**Cavia porcellus CP Uncharacterized protein**

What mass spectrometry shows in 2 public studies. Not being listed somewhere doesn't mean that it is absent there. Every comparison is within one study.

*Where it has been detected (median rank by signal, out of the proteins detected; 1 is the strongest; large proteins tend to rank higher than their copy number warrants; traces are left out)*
  choroid: no. 89 of 6700 (1 study)
  sclera: no. 160 of 6100 (1 study)
  retina: no. 640 of 6600 (1 study)
  cochlea: no. 330 of 1300 (1 study)